# Compounds annotated in solid-phase extracted dissolved organic matter from a seawater phytoplankton bloom mesocosm

Seawater was sampled from a mesocosm experiment in which phytoplankton blooms were grown to study how ocean biology shapes sea spray aerosol. Dissolved organic matter was concentrated on PPL resin, a styrene-divinylbenzene polymer that retains moderately polar to nonpolar organic molecules. The extracts were analysed by untargeted liquid chromatography with tandem mass spectrometry, and compounds were annotated by matching fragment spectra to public spectral libraries.

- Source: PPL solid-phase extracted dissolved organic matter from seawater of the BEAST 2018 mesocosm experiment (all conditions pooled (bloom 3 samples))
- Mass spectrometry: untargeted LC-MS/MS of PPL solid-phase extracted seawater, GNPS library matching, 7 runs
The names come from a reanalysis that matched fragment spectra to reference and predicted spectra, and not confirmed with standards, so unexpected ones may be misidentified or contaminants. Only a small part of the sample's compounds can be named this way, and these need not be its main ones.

molecule,runs_seen_in
Dihydroactinidiolide,6/7
Loliolide,6/7
Lumichrome,6/7
Pteroic acid,3/7
Glycerophosphocholine,2/7

Loliolide and dihydroactinidiolide are breakdown products of carotenoids such as those made by phytoplankton, and lumichrome forms when riboflavin is degraded by light; all three are commonly reported in marine dissolved organic matter. These names rest on spectral library matches and were not confirmed against authentic standards.